**Proteins co-purifying with FLAG-tagged PLD3 from human HEK293T cells co-expressing FICD [1-254 of 509]**

PLD3 is a glycosylated type II transmembrane protein that travels through the endoplasmic reticulum and Golgi to lysosomes, where its processed soluble form acts as a 5'-3' exonuclease on single-stranded DNA and RNA. The study proposes that PLD3 is AMPylated by FICD, an adenylyltransferase of the endoplasmic reticulum. Here HEK293T cells overexpressing FICD together with either FLAG-tagged or untagged PLD3 were lysed and subjected to anti-FLAG pull-down, so proteins enriched with the tagged bait are candidate PLD3 partners.

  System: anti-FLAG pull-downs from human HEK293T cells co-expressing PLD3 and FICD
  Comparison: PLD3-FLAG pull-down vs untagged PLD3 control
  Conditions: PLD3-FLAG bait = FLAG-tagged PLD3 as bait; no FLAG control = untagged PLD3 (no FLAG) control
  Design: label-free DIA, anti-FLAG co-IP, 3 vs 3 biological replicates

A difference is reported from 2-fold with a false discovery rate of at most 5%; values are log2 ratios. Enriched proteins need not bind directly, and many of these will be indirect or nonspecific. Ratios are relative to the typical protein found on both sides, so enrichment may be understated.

Of 2728 proteins tested, 509 were enriched.

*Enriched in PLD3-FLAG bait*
MIA2 (Melanoma inhibitory activity protein 2): +7.7, 3/3 agree; PLD3 (5'-3' exonuclease PLD3): +7.4, 3/3 agree; GOLGB1 (Golgin subfamily B member 1): +6.9, 3/3 agree; SACM1L (Phosphatidylinositol-3-phosphatase SAC1): +6.2, 3/3 agree; SLC16A1 (Monocarboxylate transporter 1): +5.9, 3/3 agree; CANX (Calnexin): +5.9, 3/3 agree; SLC3A2 (Amino acid transporter heavy chain SLC3A2): +5.8, 3/3 agree; UBL4A (Ubiquitin-like protein 4A): +5.6, 3/3 agree; SLC1A5 (Neutral amino acid transporter B(0)): +5.5, 3/3 agree; STT3A (Dolichyl-diphosphooligosaccharide--protein glycosyltransferase subunit STT3A): +5.4, 3/3 agree; GPR89A/GPR89B (Golgi pH regulator A): +5.3, 3/3 agree; TM9SF4 (Transmembrane 9 superfamily member 4): +5.0, 3/3 agree; PREB (Guanine nucleotide-exchange factor SEC12): +4.8, 3/3 agree; RFT1 (Man(5)GlcNAc(2)-PP-dolichol translocation protein RFT1): +4.8, 3/3 agree.
BAG6 (Large proline-rich protein BAG6): +4.8, 3/3 agree; BSG (Basigin): +4.8, 3/3 agree; TMX1 (Thioredoxin-related transmembrane protein 1): +4.7, 3/3 agree; CYP51A1 (Lanosterol 14-alpha demethylase): +4.7, 3/3 agree; SPCS2 (Signal peptidase complex subunit 2): +4.7, 3/3 agree; HM13 (Signal peptide peptidase): +4.7, 3/3 agree; TEX264 (Testis-expressed protein 264): +4.7, 3/3 agree; ATP1A1 (Sodium/potassium-transporting ATPase subunit alpha-1): +4.7, 3/3 agree; SEL1L (Protein sel-1 homolog 1): +4.7, 3/3 agree; PRKCSH (Glucosidase 2 subunit beta): +4.6, 3/3 agree; SYNGR2 (Synaptogyrin-2): +4.6, 3/3 agree; ATP6AP2 (Renin receptor): +4.6, 3/3 agree; SRPRB (Signal recognition particle receptor subunit beta): +4.6, 3/3 agree; HLA-A (HLA class I histocompatibility antigen, A alpha chain): +4.6, 3/3 agree.
ZMPSTE24 (CAAX prenyl protease 1 homolog): +4.6, 3/3 agree; SYNGR1 (Synaptogyrin-1): +4.6, 3/3 agree; FDFT1 (Squalene synthase): +4.5, 3/3 agree; SCFD1 (Sec1 family domain-containing protein 1): +4.5, 3/3 agree; NDC1 (Nucleoporin NDC1): +4.5, 3/3 agree; SSR4 (Translocon-associated protein subunit delta): +4.5, 3/3 agree; SURF4 (Surfeit locus protein 4): +4.4, 3/3 agree; CISD2 (CDGSH iron-sulfur domain-containing protein 2): +4.4, 3/3 agree; DAD1 (Dolichyl-diphosphooligosaccharide--protein glycosyltransferase subunit DAD1): +4.4, 3/3 agree; ATP1B3 (Sodium/potassium-transporting ATPase subunit beta-3): +4.3, 3/3 agree; TMED1 (Transmembrane emp24 domain-containing protein 1): +4.3, 3/3 agree; LMAN2L (VIP36-like protein): +4.3, 3/3 agree; GANAB (Neutral alpha-glucosidase AB): +4.2, 3/3 agree; DHRS7 (Dehydrogenase/reductase SDR family member 7): +4.2, 3/3 agree.
LMAN2 (Vesicular integral-membrane protein VIP36): +4.2, 3/3 agree; PNPLA6 (Patatin-like phospholipase domain-containing protein 6): +4.2, 3/3 agree; FICD (Protein adenylyltransferase FICD): +4.2, 3/3 agree; EMC2 (ER membrane protein complex subunit 2): +4.2, 3/3 agree; LMAN1 (Protein ERGIC-53): +4.2, 3/3 agree; RABL3 (Rab-like protein 3): +4.2, 3/3 agree; DDOST (Dolichyl-diphosphooligosaccharide--protein glycosyltransferase 48 kDa subunit): +4.1, 3/3 agree; B4GAT1 (Beta-1,4-glucuronyltransferase 1): +4.1, 3/3 agree; SLC30A7 (Zinc transporter 7): +4.1, 3/3 agree; TMUB1 (Transmembrane and ubiquitin-like domain-containing protein 1): +4.0, 3/3 agree; PGRMC1 (Membrane-associated progesterone receptor component 1): +4.0, 3/3 agree; TMED10 (Transmembrane emp24 domain-containing protein 10): +4.0, 3/3 agree; HACD3 (Very-long-chain (3R)-3-hydroxyacyl-CoA dehydratase 3): +4.0, 3/3 agree; SLC27A4 (Long-chain fatty acid transport protein 4): +3.9, 3/3 agree.
THEM6 (Protein THEM6): +3.9, 3/3 agree; ALG1 (Chitobiosyldiphosphodolichol beta-mannosyltransferase): +3.9, 3/3 agree; AAAS (Aladin): +3.9, 3/3 agree; DDRGK1 (DDRGK domain-containing protein 1): +3.9, 3/3 agree; PIGK (GPI-anchor transamidase): +3.9, 3/3 agree; SEC22B (Vesicle-trafficking protein SEC22b): +3.9, 3/3 agree; FAF2 (FAS-associated factor 2): +3.9, 3/3 agree; SELENOS (Selenoprotein S): +3.9, 3/3 agree; NUP210 (Nuclear pore membrane glycoprotein 210): +3.8, 3/3 agree; APMAP (Adipocyte plasma membrane-associated protein): +3.8, 3/3 agree; CHPF (Chondroitin sulfate synthase 2): +3.8, 3/3 agree; EMD (Emerin): +3.8, 3/3 agree; ATG9A (Autophagy-related protein 9A): +3.8, 3/3 agree; YIF1B (Protein YIF1B): +3.8, 3/3 agree.
RPN2 (Dolichyl-diphosphooligosaccharide--protein glycosyltransferase subunit 2): +3.7, 3/3 agree; TMED9 (Transmembrane emp24 domain-containing protein 9): +3.7, 3/3 agree; ATP2A2 (Sarcoplasmic/endoplasmic reticulum calcium ATPase 2): +3.7, 3/3 agree; SRPRA (Signal recognition particle receptor subunit alpha): +3.7, 3/3 agree; UGGT1 (UDP-glucose:glycoprotein glucosyltransferase 1): +3.7, 3/3 agree; SEC61A1 (Protein transport protein Sec61 subunit alpha isoform 1): +3.7, 3/3 agree; STX5 (Syntaxin-5): +3.7, 3/3 agree; SEC61B (Protein transport protein Sec61 subunit beta): +3.7, 3/3 agree; GALNT7 (N-acetylgalactosaminyltransferase 7): +3.7, 3/3 agree; TOR1AIP2 (Torsin-1A-interacting protein 2): +3.6, 3/3 agree; RPN1 (Dolichyl-diphosphooligosaccharide--protein glycosyltransferase subunit 1): +3.6, 3/3 agree; VAPB (Vesicle-associated membrane protein-associated protein B/C): +3.6, 3/3 agree; ERGIC1 (Endoplasmic reticulum-Golgi intermediate compartment protein 1): +3.6, 3/3 agree; BRI3BP (BRI3-binding protein): +3.6, 3/3 agree.
SPTLC2 (Serine palmitoyltransferase 2): +3.5, 3/3 agree; DERL1 (Derlin-1): +3.5, 3/3 agree; PCYOX1 (Prenylcysteine oxidase 1): +3.5, 3/3 agree; EMC1 (ER membrane protein complex subunit 1): +3.5, 3/3 agree; TECR (Very-long-chain enoyl-CoA reductase): +3.5, 3/3 agree; GNB1/GNB2/GNB4 (Guanine nucleotide-binding protein G(I)/G(S)/G(T) subunit beta-1): +3.4, 3/3 agree; DNAJB12 (DnaJ homolog subfamily B member 12): +3.4, 3/3 agree; LCLAT1 (Lysocardiolipin acyltransferase 1): +3.4, 3/3 agree; GPAT4 (Glycerol-3-phosphate acyltransferase 4): +3.4, 3/3 agree; RAB1A (Ras-related protein Rab-1A): +3.4, 3/3 agree; GALNT1 (Polypeptide N-acetylgalactosaminyltransferase 1): +3.4, 3/3 agree; PTPN1 (Tyrosine-protein phosphatase non-receptor type 1): +3.4, 3/3 agree; GOLT1B (Vesicle transport protein GOT1B): +3.4, 3/3 agree; DPY19L1 (Probable C-mannosyltransferase DPY19L1): +3.4, 3/3 agree.
TFRC (Transferrin receptor protein 1): +3.4, 3/3 agree; AUP1 (Lipid droplet-regulating VLDL assembly factor AUP1): +3.4, 3/3 agree; GALNT2 (Polypeptide N-acetylgalactosaminyltransferase 2): +3.4, 3/3 agree; EPHX1 (Epoxide hydrolase 1): +3.3, 3/3 agree; SLC27A3 (Long-chain fatty acid transport protein 3): +3.3, 3/3 agree; DHCR24 (Delta(24)-sterol reductase): +3.3, 3/3 agree; CHP1 (Calcineurin B homologous protein 1): +3.3, 3/3 agree; TMEM33 (Transmembrane protein 33): +3.3, 3/3 agree; SCAMP3 (Secretory carrier-associated membrane protein 3): +3.2, 3/3 agree; BNIP1 (Vesicle transport protein SEC20): +3.2, 3/3 agree; PGRMC2 (Membrane-associated progesterone receptor component 2): +3.2, 3/3 agree; RAB18 (Ras-related protein Rab-18): +3.2, 3/3 agree; DHRS7B (Dehydrogenase/reductase SDR family member 7B): +3.2, 3/3 agree; CKAP4 (Cytoskeleton-associated protein 4): +3.2, 3/3 agree.
ARL6IP5 (PRA1 family protein 3): +3.2, 3/3 agree; LNPK (Endoplasmic reticulum junction formation protein lunapark): +3.1, 3/3 agree; TMED3 (Transmembrane emp24 domain-containing protein 3): +3.1, 3/3 agree; CCDC47 (PAT complex subunit CCDC47): +3.1, 3/3 agree; NCLN (BOS complex subunit NCLN): +3.1, 3/3 agree; TMED2 (Transmembrane emp24 domain-containing protein 2): +3.1, 3/3 agree; NOMO1 (BOS complex subunit NOMO1): +3.1, 3/3 agree; MIA3 (Transport and Golgi organization protein 1 homolog): +3.1, 3/3 agree; ACSL3 (Fatty acid CoA ligase Acsl3): +3.1, 3/3 agree; POR (NADPH--cytochrome P450 reductase): +3.1, 3/3 agree; SLC35E1 (Solute carrier family 35 member E1): +3.1, 3/3 agree; CLCC1 (Chloride channel CLIC-like protein 1): +3.1, 3/3 agree; DSG2 (Desmoglein-2): +3.0, 3/3 agree; RAB6A (Ras-related protein Rab-6A): +3.0, 3/3 agree.
LBR (Delta(14)-sterol reductase LBR): +2.9, 3/3 agree.

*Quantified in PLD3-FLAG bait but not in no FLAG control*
SCAMP1 (Secretory carrier-associated membrane protein 1): 3/3 replicates; ATP2B1 (Plasma membrane calcium-transporting ATPase 1): 3/3 replicates; DNAJC3 (DnaJ homolog subfamily C member 3): 3/3 replicates; PI4K2A (Phosphatidylinositol 4-kinase type 2-alpha): 3/3 replicates; APH1A (Gamma-secretase subunit APH-1A): 3/3 replicates; ATP7B (Copper-transporting ATPase 2): 3/3 replicates; SLC39A14 (Metal cation symporter ZIP14): 3/3 replicates; ATP13A1 (Endoplasmic reticulum transmembrane helix translocase): 3/3 replicates; ALG5 (Dolichyl-phosphate beta-glucosyltransferase): 3/3 replicates; NOTCH2 (Neurogenic locus notch homolog protein 2): 3/3 replicates; UBE2G2 (Ubiquitin-conjugating enzyme E2 G2): 3/3 replicates; ANTXR1 (Anthrax toxin receptor 1): 3/3 replicates; DCAKD (Dephospho-CoA kinase domain-containing protein): 3/3 replicates; CD47 (Leukocyte surface antigen CD47): 3/3 replicates; TAPT1 (Transmembrane anterior posterior transformation protein 1 homolog): 3/3 replicates; PTK7 (Inactive tyrosine-protein kinase 7): 3/3 replicates; PSEN2 (Presenilin-2): 3/3 replicates; SLC7A1 (High affinity cationic amino acid transporter 1): 3/3 replicates; ATP7A (Copper-transporting ATPase 1): 3/3 replicates; SCARB1 (Scavenger receptor class B member 1): 3/3 replicates; CNNM3 (Metal transporter CNNM3): 3/3 replicates.
GDPD1 (Lysophospholipase D GDPD1): 3/3 replicates; IGSF8 (Immunoglobulin superfamily member 8): 3/3 replicates; JAM3 (Junctional adhesion molecule C): 3/3 replicates; SELENOF (Selenoprotein F): 3/3 replicates; ERLIN2 (Erlin-2): 3/3 replicates; ECE1 (Endothelin-converting enzyme 1): 3/3 replicates; STEAP3 (Metalloreductase STEAP3): 3/3 replicates; LSR (Lipolysis-stimulated lipoprotein receptor): 3/3 replicates; PIGT (GPI-anchor transamidase component PIGT): 3/3 replicates; SPTLC1 (Serine palmitoyltransferase 1): 3/3 replicates; TPBG (Trophoblast glycoprotein): 3/3 replicates; CDIPT (CDP-diacylglycerol--inositol 3-phosphatidyltransferase): 3/3 replicates; CLGN (Calmegin): 3/3 replicates; RETSAT (All-trans-retinol 13,14-reductase): 3/3 replicates; SCCPDH (Saccharopine dehydrogenase-like oxidoreductase): 3/3 replicates; UBE2J1 (Ubiquitin-conjugating enzyme E2 J1): 3/3 replicates; ITGB1 (Integrin beta-1): 3/3 replicates; ERLEC1 (Endoplasmic reticulum lectin 1): 3/3 replicates; PIGU (GPI-anchor transamidase component PIGU): 3/3 replicates; SEC62 (Translocation protein SEC62): 3/3 replicates; GPX8 (Probable glutathione peroxidase 8): 3/3 replicates.
ROBO1 (Roundabout homolog 1): 3/3 replicates; ATP6V0A1 (V-type proton ATPase 116 kDa subunit a 1): 3/3 replicates; NCSTN (Nicastrin): 3/3 replicates; TMX2 (Thioredoxin-related transmembrane protein 2): 3/3 replicates; SLC6A15 (Sodium-dependent neutral amino acid transporter B(0)AT2): 3/3 replicates; FAM8A1 (Protein FAM8A1): 3/3 replicates; CPD (Carboxypeptidase D): 3/3 replicates; ITGA4 (Integrin alpha-4): 3/3 replicates; DIPK2A (Divergent protein kinase domain 2A): 3/3 replicates; ATP11C (Phospholipid-transporting ATPase IG): 3/3 replicates; GNA11 (Guanine nucleotide-binding protein subunit alpha-11): 3/3 replicates; CDKAL1 (Threonylcarbamoyladenosine tRNA methylthiotransferase): 3/3 replicates; ADAM10 (Disintegrin and metalloproteinase domain-containing protein 10): 3/3 replicates; DIPK1B (Divergent protein kinase domain 1B): 3/3 replicates; MBOAT7 (Membrane-bound acylglycerophosphatidylinositol O-acyltransferase MBOAT7): 3/3 replicates; BTN2A1 (Butyrophilin subfamily 2 member A1): 3/3 replicates; SPCS3 (Signal peptidase complex subunit 3): 3/3 replicates; TM9SF1 (Transmembrane 9 superfamily member 1): 3/3 replicates; EMC4 (ER membrane protein complex subunit 4): 3/3 replicates; EMC8 (ER membrane protein complex subunit 8): 3/3 replicates; TOM1L2 (TOM1-like protein 2): 3/3 replicates.
EXT2 (Exostosin-2): 3/3 replicates; CDK5RAP3 (CDK5 regulatory subunit-associated protein 3): 3/3 replicates; GET4 (Golgi to ER traffic protein 4 homolog): 3/3 replicates; PTPRS (Receptor-type tyrosine-protein phosphatase S): 3/3 replicates; LNPEP (Leucyl-cystinyl aminopeptidase): 3/3 replicates; UQCRB (Cytochrome b-c1 complex subunit 7): 3/3 replicates; GOLIM4 (Golgi integral membrane protein 4): 3/3 replicates; RAB12 (Ras-related protein Rab-12): 3/3 replicates; KIDINS220 (Kinase D-interacting substrate of 220 kDa): 3/3 replicates; OS9 (Protein OS-9): 3/3 replicates; FLVCR1 (Choline/ethanolamine transporter FLVCR1): 3/3 replicates; ANO10 (Anoctamin-10): 3/3 replicates; TMEM205 (Transmembrane protein 205): 3/3 replicates; ABCC4 (ATP-binding cassette sub-family C member 4): 3/3 replicates; SLC2A1 (Solute carrier family 2, facilitated glucose transporter member 1): 3/3 replicates; HLA-C (HLA class I histocompatibility antigen, C alpha chain): 3/3 replicates; FAM3A (Protein FAM3A): 3/3 replicates; CUX1 (Homeobox protein cut-like 1): 3/3 replicates; COX4I1 (Cytochrome c oxidase subunit 4 isoform 1, mitochondrial): 3/3 replicates; ATP1A3 (Sodium/potassium-transporting ATPase subunit alpha-3): 3/3 replicates; WFS1 (Wolframin): 3/3 replicates.
LEMD2 (LEM domain-containing protein 2): 3/3 replicates; TMX4 (Thioredoxin-related transmembrane protein 4): 3/3 replicates; ERG28 (Ergosterol biosynthetic protein 28 homolog): 3/3 replicates; GOLM1 (Golgi membrane protein 1): 3/3 replicates; SLC7A11 (Cystine/glutamate transporter): 3/3 replicates; PKD2 (Polycystin-2): 3/3 replicates; SLC33A1 (Acetyl-coenzyme A transporter 1): 3/3 replicates; TMEM214 (Transmembrane protein 214): 3/3 replicates; ATP6AP1 (V-type proton ATPase subunit S1): 3/3 replicates; SLC29A1 (Equilibrative nucleoside transporter 1): 3/3 replicates; MGST1 (Microsomal glutathione S-transferase 1): 3/3 replicates; CLPTM1L (Lipid scramblase CLPTM1L): 3/3 replicates; TOR3A (Torsin-3A): 3/3 replicates; NDUFA9 (NADH dehydrogenase [ubiquinone] 1 alpha subcomplex subunit 9, mitochondrial): 3/3 replicates; COQ5 (2-methoxy-6-polyprenyl-1,4-benzoquinol methylase, mitochondrial): 3/3 replicates; SRP54 (Signal recognition particle subunit SRP54): 3/3 replicates; IKBIP (Inhibitor of nuclear factor kappa-B kinase-interacting protein): 3/3 replicates; VMA12 (Vacuolar ATPase assembly protein VMA12): 3/3 replicates; FNDC3A (Fibronectin type-III domain-containing protein 3A): 3/3 replicates; ATP6V0A2 (V-type proton ATPase 116 kDa subunit a 2): 3/3 replicates; TMTC3 (Protein O-mannosyl-transferase TMTC3): 3/3 replicates.
GRAMD1A (Protein Aster-A): 3/3 replicates; PLXNB2 (Plexin-B2): 3/3 replicates; SLC27A2 (Long-chain fatty acid transport protein 2): 3/3 replicates; ITPRIP (Inositol 1,4,5-trisphosphate receptor-interacting protein): 3/3 replicates; NCAM1 (Neural cell adhesion molecule 1): 3/3 replicates; CD46 (Membrane cofactor protein): 3/3 replicates; PIGP (Phosphatidylinositol N-acetylglucosaminyltransferase subunit P): 3/3 replicates; SLC39A10 (Zinc transporter ZIP10): 3/3 replicates; TAMM41 (Phosphatidate cytidylyltransferase, mitochondrial): 3/3 replicates; ABCC5 (ATP-binding cassette sub-family C member 5): 3/3 replicates; KIAA2013 (Uncharacterized protein KIAA2013): 3/3 replicates; STX18 (Syntaxin-18): 3/3 replicates; RUSF1 (RUS family member 1): 3/3 replicates; ENPP1 (Ectonucleotide pyrophosphatase/phosphodiesterase family member 1): 3/3 replicates; PIGS (GPI-anchor transamidase component PIGS): 3/3 replicates; STX12 (Syntaxin-12): 3/3 replicates; STX8 (Syntaxin-8): 3/3 replicates; SCARB2 (Lysosome membrane protein 2): 3/3 replicates; LPCAT4 (Lysophospholipid acyltransferase LPCAT4): 3/3 replicates; ERLIN1 (Erlin-1): 3/3 replicates; FKBP8 (Peptidyl-prolyl cis-trans isomerase FKBP8): 3/3 replicates.
NBAS (NBAS subunit of NRZ tethering complex): 3/3 replicates.

The enriched proteins are mostly membrane proteins of the endoplasmic reticulum and early secretory pathway, including calnexin, the oligosaccharyltransferase subunit STT3A, signal peptidase and translocon components, and the ER export factors MIA2 and SEC12 (PREB). This fits a newly made glycoprotein being folded and exported, but detergent pull-downs of membrane proteins also capture abundant neighbours in the same membrane, so many of these are not necessarily stable complex partners.